Sister chromatid cohesion protein PDS5 homolog A (PDS5A), Gallus gallus [F1NIQ3]

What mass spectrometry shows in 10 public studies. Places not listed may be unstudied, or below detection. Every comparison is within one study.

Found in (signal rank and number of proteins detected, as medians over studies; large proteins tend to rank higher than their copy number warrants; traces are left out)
bursa of Fabricius (Gallus gallus with Reticuloendotheliosis virus); rank 120 of 5600 (1 study)
chondrogenic micromass culture; rank 370 of 5900 (1 study)
DT40 cells; rank 570 of 5100 (2 studies, 510 to 640)
midbrain; rank 840 of 5800 (1 study)
DF-1 cells; rank 1400 of 2800 (1 study)
DF-1 cells (Gallus gallus with Infectious bursal disease virus); rank 1600 of 2900 (1 study)
embryonic fibroblasts; rank 1600 of 2300 (1 study)
brain; rank 3500 of 6300 (1 study)
liver; rank 3200 of 5300 (1 study)

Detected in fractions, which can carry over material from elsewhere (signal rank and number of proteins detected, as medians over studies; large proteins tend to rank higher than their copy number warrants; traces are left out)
DT40 cells, chromatin; rank 300 of 4200 (1 study)

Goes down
chondrogenic micromass cultures from chicken embryonic limb bud chondroprogenitor cells | day 15 vs day 1 of chondrogenic culture | 2.4× (n=3)
chondrogenic micromass cultures from chicken embryonic limb bud chondroprogenitor cells | day 6 vs day 1 of chondrogenic culture | 1.7× (n=3)

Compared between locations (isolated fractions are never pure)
Gallus gallus embryo cells | migrasomes (collagen) vs cell body | 1.6× lower (n=3)